SZT2 (KICSTOR complex protein SZT2) in Homo sapiens

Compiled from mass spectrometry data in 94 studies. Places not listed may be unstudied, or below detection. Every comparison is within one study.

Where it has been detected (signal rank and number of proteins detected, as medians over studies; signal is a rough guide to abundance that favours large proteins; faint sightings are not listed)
PEO1 cells — no. 520 of 6300 (1 study)
OV231 cells — no. 620 of 7200 (1 study)
OV81.2 cells — no. 990 of 7200 (1 study)
D283 Med cells — no. 1200 of 9600 (1 study)
Ewing sarcoma cells — no. 1100 of 7300 (1 study)
subcutaneous adipose tissue — no. 1300 of 3900 (1 study)
LS180 cells — no. 2500 of 11000 (1 study)
JJN-3 cells — no. 2200 of 8400 (1 study)
NCI-H929 cells — no. 2300 of 8500 (1 study)
KM12C cells — no. 2200 of 6800 (1 study)
SW620 cells — no. 2400 of 6800 (1 study)
heart left ventricle — no. 2200 of 5500 (3 studies, 1600 to 5000)
KM12SM cells — no. 2500 of 6700 (1 study)
22Rv1 cells — no. 2900 of 7300 (1 study)
iPSC-derived astrocytes — no. 2800 of 6800 (2 studies, 1900 to 3700)
colorectal tumor — no. 3400 of 10000 (1 study)
RC-K8 cells — no. 3000 of 7800 (1 study)
adrenal gland — no. 2900 of 6900 (2 studies, 2000 to 3700)
articular chondrocytes — no. 3000 of 7200 (1 study)
OVCAR-3 cells — no. 3500 of 8700 (2 studies, 510 to 6400)
pancreatic cancer cells — no. 3000 of 6300 (1 study)
kidney — no. 3100 of 6400 (1 study)
KBM-7 cells — no. 3500 of 7500 (1 study)
VCaP cells — no. 3600 of 7100 (1 study)
cultured adipocytes — no. 3400 of 6000 (1 study)
white matter — no. 3600 of 6900 (1 study)
cancer cell lines — no. 3800 of 7300 (1 study)
mesenchymal stem cells — no. 3500 of 6300 (1 study)
HEK293T cells (Homo sapiens with Severe acute respiratory syndrome coronavirus 2) — no. 3300 of 5200 (1 study)
EBC-1 cells — no. 3900 of 7100 (1 study)
peripheral blood leukemia cells — no. 3600 of 5800 (1 study)
SCaBER cells — no. 3600 of 5400 (1 study)
valve interstitial cells — no. 4200 of 7600 (1 study)
HEK293 Flp-In cells — no. 4600 of 8400 (1 study)
liver spheroids — no. 3900 of 5900 (1 study)
iPSC-derived macrophages — no. 4800 of 9100 (1 study)
CD34+ hematopoietic stem/progenitor cells — no. 4200 of 7000 (1 study)
glioblastoma cells — no. 4300 of 7200 (1 study)
SK-MEL-28 cells — no. 5400 of 11000 (1 study)
iPSC-derived retinal pigment epithelium — no. 4500 of 7600 (1 study)
MCF10A cells — no. 4000 of 6000 (2 studies, 1500 to 6500)
SUM159PT cells — no. 4300 of 6800 (2 studies, 4100 to 4600)
skin tumor — no. 4300 of 6500 (1 study)
SEM cells — no. 4800 of 8100 (1 study)
kidney tubular epithelial cells — no. 5100 of 9200 (1 study)
MM.1S cells — no. 4900 of 8300 (1 study)
pancreas — no. 4300 of 6200 (1 study)
PANC-1 cells — no. 5000 of 8400 (1 study)
Huh7 cells — no. 5800 of 11000 (1 study)
HFFF-TERT fibroblasts (Homo sapiens with Human betaherpesvirus 5) — no. 5000 of 7800 (1 study)
THP-1 macrophages — no. 4700 of 7100 (1 study)
prefrontal cortex — no. 5300 of 8500 (1 study)
THP-1 macrophages (Homo sapiens with Vaccinia virus) — no. 4900 of 7200 (1 study)
HEK293T cells — no. 5200 of 8100 (3 studies, 2400 to 5700)
glioma stem cells — no. 4900 of 7000 (1 study)
ovarian tumor — no. 5000 of 7300 (1 study)
cultured cancer cells — no. 5400 of 8300 (1 study)
urothelial cells — no. 5200 of 7500 (1 study)
T-ALL cells — no. 5200 of 7500 (1 study)
Merkel cell carcinoma xenograft tumor (Homo sapiens with Mus musculus) — no. 6300 of 11000 (1 study)
OCI-Ly1 cells — no. 5400 of 7900 (1 study)
medulloblastoma — no. 5600 of 8200 (1 study)
NCI-H660 cells — no. 6100 of 9500 (1 study)
medulloblastoma tumor — no. 5700 of 8300 (1 study)
foreskin fibroblasts — no. 6000 of 8800 (1 study)
1321N1 cells — no. 6800 of 11000 (1 study)
MDA-MB-468 cells — no. 6800 of 11000 (1 study)
HCT116 cells — no. 7500 of 11000 (1 study)

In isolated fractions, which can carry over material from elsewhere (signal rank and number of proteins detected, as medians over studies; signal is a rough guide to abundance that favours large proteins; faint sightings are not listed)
retinal pigment epithelium, mitochondria-enriched fraction — no. 1200 of 4100 (1 study)
angular gyrus, sarkosyl-insoluble fraction — no. 1200 of 4000 (1 study)

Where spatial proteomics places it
cytosol (UniProt gives lysosome and peroxisome) — NCI-H1568 cells, NCI-H727 cells
cytosol, including cytoskeleton (UniProt gives lysosome and peroxisome) — HCC827 cells, U251 cells

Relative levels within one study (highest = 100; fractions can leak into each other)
HCC1419 cells 100, T47D cells 79, HCC1143 cells 63, MDA-MB-157 cells 62, down to CAL-51 cells 35

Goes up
embryoid body differentiation vs undifferentiated stem cells [embryoid bodies differentiated from human HS980 embryonic stem cells vs human HS980 embryonic stem cells]: 1.3-fold (n=3)
Ngn2-induced neurons (18 days) vs hiPSCs [human hiPSC-derived Ngn2-induced neurons vs human hiPSCs]: 6.8-fold (n=2)
day 2 vs day 0 of neuronal differentiation [H9 human embryonic stem cells differentiating into induced neurons by NGN2 induction]: 1.5-fold (n=2)
day 4 vs day 0 of neuronal differentiation [H9 human embryonic stem cells differentiating into induced neurons by NGN2 induction]: 2.2-fold (n=2)
day 6 vs day 0 of neuronal differentiation [H9 human embryonic stem cells differentiating into induced neurons by NGN2 induction]: 2.2-fold (n=2)
day 8 vs day 0 of neuronal differentiation [H9 human embryonic stem cells differentiating into induced neurons by NGN2 induction]: 2.3-fold (n=2); this study has 2 more such comparisons
day 7 of neuronal induction vs undifferentiated iPSCs [human iPSC-derived cells carrying doxycycline-inducible NGN2, cultured feeder-free]: 2.5-fold (n=3)
day 14 of neuronal induction vs undifferentiated iPSCs [human iPSC-derived cells carrying doxycycline-inducible NGN2, cultured feeder-free]: 2.9-fold (n=3)
differentiation day 2 (48 h) vs proliferating myoblasts (day -1) [immortalized human KM155C25 skeletal muscle satellite cells]: 1.3-fold (n=3)
differentiation day 3 (72 h) vs proliferating myoblasts (day -1) [immortalized human KM155C25 skeletal muscle satellite cells]: 1.4-fold (n=3)
differentiation day 4 (96 h) vs proliferating myoblasts (day -1) [immortalized human KM155C25 skeletal muscle satellite cells]: 1.4-fold (n=3)
day 3 vs day 0 of neuronal induction, 2D culture [human ReNcell neural stem cells differentiated into neurons]: 1.4-fold (n=2)
day 8 vs day 0 of neuronal induction, 2D culture [human ReNcell neural stem cells differentiated into neurons]: 1.4-fold (n=2)
day 18 vs day 0 of neuronal induction, 2D culture [human ReNcell neural stem cells differentiated into neurons]: 1.5-fold (n=2)
day 8 vs day 0 of neuronal induction, 3D culture [human ReNcell neural stem cells differentiated into neurons]: 1.6-fold (n=2)
day 18 vs day 0 of neuronal induction, 3D culture [human ReNcell neural stem cells differentiated into neurons]: 1.6-fold (n=2)

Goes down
EBV infection (2 days) vs uninfected [primary B cells isolated from human peripheral blood and cultured]: 1.5-fold (n=3)
EBV infection (4 days) vs uninfected [primary B cells isolated from human peripheral blood and cultured]: 2-fold (n=3)
EBV infection (7 days) vs uninfected [primary B cells isolated from human peripheral blood and cultured]: 2.1-fold (n=3)
EBV infection (14 days) vs uninfected [primary B cells isolated from human peripheral blood and cultured]: 2-fold (n=3)
EBV infection (28 days) vs uninfected [primary B cells isolated from human peripheral blood and cultured]: 1.8-fold (n=3)
PRMT6 knockout vs none, both in JMJD5 knockout cells [human HepG2 cells]: 3-fold (n=3)
DMAG-17 (3 days) vs untreated [proliferative early-passage human IMR90 lung fibroblasts]: 1.7-fold (n=3)
iPSC 201B7 vs parental dermal fibroblasts [human induced pluripotent stem cells 201B7 vs human dermal fibroblasts HDF1388 in culture]: 2.8-fold (n=3)
day 10 of neuronal differentiation vs undifferentiated iPSCs [human KOLF2.1J iPSCs differentiated into neurons in culture]: 1.6-fold (n=5)
day 14 of neuronal differentiation vs undifferentiated iPSCs [human KOLF2.1J iPSCs differentiated into neurons in culture]: 2.7-fold (n=5)
day 21 of neuronal differentiation vs undifferentiated iPSCs [human KOLF2.1J iPSCs differentiated into neurons in culture]: 1.6-fold (n=5)
day 28 of neuronal differentiation vs undifferentiated iPSCs [human KOLF2.1J iPSCs differentiated into neurons in culture]: 3.2-fold (n=5)
chronic BRAF-inhibitor resistant vs parental, both DMSO-treated [human K029A melanoma cells]: 1.9-fold (n=3)
48 h after enzymatic dissociation vs undissociated monolayer [human induced pluripotent stem cell-derived retinal pigment epithelium monolayers]: 1.5-fold (n=3)
Semliki Forest virus infection vs mock [human THP-1 cells]: quantified only in mock (n=4)

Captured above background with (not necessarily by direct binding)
SH-SZT2 pull-down (starved) vs SH-GFP pull-down [anti-Strep pull-downs from human HEK293 Flp-In T-REx cells inducibly expressing SH-tagged bait]: 32-fold (n=6)
lysosomal APEX2 (LAMP1) vs cytosolic APEX2 (NES) [streptavidin pull-downs of APEX2-biotinylated proteins from human HEK293T cells]: 6.1-fold (n=3)
late endosome/lysosome APEX2 (LAMTOR1) vs cytosolic APEX2 (NES) [streptavidin pull-downs of APEX2-biotinylated proteins from human HEK293T cells]: 3.5-fold (n=3)
3D spheres enriched for cancer stem cells vs adherent 2D culture [primary high-grade serous ovarian cancer cells derived from patient ascites and cultured ex vivo]: 2.2-fold (n=10)

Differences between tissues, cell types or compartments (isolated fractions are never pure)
late vs early endosomes, infected without amphotericin B [Homo sapiens A549 cells]: 2-fold higher (n=3)

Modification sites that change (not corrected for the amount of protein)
S1225 phosphorylation (Q5T011): USP7 inhibitor (2 h) vs untreated [human retinal pigment epithelial cells]: 1.6-fold higher (n=3)
S1225 phosphorylation (Q5T011): USP7 inhibitor (4 h) vs untreated [human retinal pigment epithelial cells]: 1.8-fold higher (n=2)
S1225 phosphorylation (Q5T011): okadaic acid vs untreated [human retinal pigment epithelial cells]: 2-fold higher (n=3)
S1386 phosphorylation (Q5T011): 10% serum (10 min) vs untreated [human ML-1 cells]: 3.2-fold lower (n=4)
S1642 phosphorylation (Q5T011): HBSS starvation (1 h) vs fed DMEM [human A549 cells]: 3.1-fold lower (n=6)
S1642 phosphorylation (Q5T011): 10% serum (10 min) vs untreated [human cardiac myocytes (HCM) in culture]: 2.6-fold higher (n=4)
S1642 phosphorylation (Q5T011): MRTX1257 (24 h) vs DMSO [human NCI-H358 lung cancer cells]: 1.6-fold lower (n=4)
S1642 phosphorylation (Q5T011): 10% serum (10 min) vs untreated [human ML-1 cells]: 2.3-fold higher (n=4)
S1642 phosphorylation (Q5T011): DYRK1A(WT)-SFB overexpression vs parental [human RPE-1 retinal pigment epithelial cells]: 1.6-fold higher (n=4)
S1642 phosphorylation (Q5T011): SCF (30 min) vs untreated [human skin-derived mast cells cultured from skin]: quantified only in SCF 30 min (n=3)
S1642 phosphorylation (Q5T011): SCF (30 min) vs untreated [human skin-derived mast cells cultured from foreskin tissue]: quantified only in SCF 30 min (n=3)
S1645 phosphorylation (Q5T011): cisplatin for 24 h vs untreated, V5-CT45 cells [human OVCAR5 ovarian cancer cells]: 1.6-fold higher (n=4)
S1651 phosphorylation (Q5T011): 10% serum (10 min) vs untreated [human HaCaT cells]: 1.8-fold lower (n=4)
S1819 phosphorylation (Q5T011): SARS-CoV-2 infection (24 h) vs mock [human A549-ACE2 cells]: 3.5-fold lower (n=3)
S1819 phosphorylation (Q5T011): cisplatin for 24 h vs untreated, V5-CT45 cells [human OVCAR5 ovarian cancer cells]: 2.5-fold higher (n=4)
S1825 phosphorylation (Q5T011): SARS-CoV-2 infection (24 h) vs mock [human A549-ACE2 cells]: 3.6-fold lower (n=3)
S1825 phosphorylation (Q5T011): cisplatin for 24 h vs untreated, V5-CT45 cells [human OVCAR5 ovarian cancer cells]: 2.7-fold higher (n=4)
S1825 phosphorylation (Q5T011): 2 µM rosiglitazone vs solvent control [differentiated human SGBS adipocytes at day 12]: 4.4-fold higher (n=4)
S2136 phosphorylation (Q5T011): 30 min anti-IgM stimulation vs unstimulated, both with DMSO solvent [human BL-2 Burkitt lymphoma cells]: 1.9-fold higher (n=2)
S2136 phosphorylation (Q5T011): 10% serum (10 min) vs untreated [human BT-474 cells]: 65-fold higher (n=4)
S2136 phosphorylation (Q5T011): 10% serum (10 min) vs untreated [human cardiac myocytes (HCM) in culture]: 2.8-fold higher (n=4)
S2136 phosphorylation (Q5T011): 10% serum (10 min) vs untreated [human DLD-1 cells]: 77-fold higher (n=4)
S2136 phosphorylation (Q5T011): 10% serum (10 min) vs untreated [human HaCaT cells]: 15-fold higher (n=4)
S2136 phosphorylation (Q5T011): 10% serum (10 min) vs untreated [human HepG2 cells]: 4.9-fold higher (n=4)
S2136 phosphorylation (Q5T011): 10% serum (10 min) vs untreated [human ML-1 cells]: 4-fold higher (n=4)
S2959 phosphorylation (Q5T011): 30 min anti-IgM stimulation vs unstimulated, both with DMSO solvent [human BL-2 Burkitt lymphoma cells]: 1.6-fold higher (n=2)
S2959 phosphorylation (Q5T011): 10% serum (10 min) vs untreated [human BT-474 cells]: 18-fold lower (n=4)
S3231 phosphorylation (Q5T011): 10% serum (10 min) vs untreated [human BT-474 cells]: 22-fold lower (n=4)
T1815 and/or S1819 phosphorylation (Q5T011): 2 µM rosiglitazone vs solvent control [differentiated human SGBS adipocytes at day 12]: 4.4-fold higher (n=4)
T2289 phosphorylation (Q5T011): 10% serum (10 min) vs untreated [human ML-1 cells]: 13-fold higher (n=4)
T2434 phosphorylation (Q5T011): 10% serum (10 min) vs untreated [human cardiac myocytes (HCM) in culture]: 3.9-fold higher (n=4)
T2434 phosphorylation (Q5T011): trametinib (1 µM, 2 h) vs DMSO [human WM239a melanoma cells stably expressing BRAF V600E]: 3.9-fold lower (n=4)